Neurl1b – E3 ubiquitin-protein ligase NEURL1B in Mus musculus

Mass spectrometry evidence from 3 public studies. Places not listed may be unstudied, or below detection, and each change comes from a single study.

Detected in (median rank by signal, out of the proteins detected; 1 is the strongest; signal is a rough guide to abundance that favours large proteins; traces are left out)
• small intestine — no. 4400 of 6900 (1 study)

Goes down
• EpCAM+ colonic epithelial cells sorted from distal colon of C57BL/6 mice | CRM12 C. rodentium-attached cells (6 dpi) vs uninfected | 1.4× (n=3)

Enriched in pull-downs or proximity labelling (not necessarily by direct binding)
• biotinylated proteins captured from hippocampal CA1 pyramidal neurons of mice | PSD95 intrabody-TurboID vs control TurboID, wild-type mice, 1 month | 2.6× (n=4)
• biotinylated proteins captured from hippocampal CA1 of mice | PSD95-TurboID in stratum oriens vs control TurboID | quantified only in Stratum oriens (n=4)
• biotinylated proteins captured from hippocampal CA1 of mice | PSD95-TurboID in stratum radiatum vs control TurboID | quantified only in Stratum radiatum (n=4)
• biotinylated proteins captured from hippocampal CA1 pyramidal neurons of mice | PSD95 intrabody-TurboID vs control TurboID | 2.6× (n=4)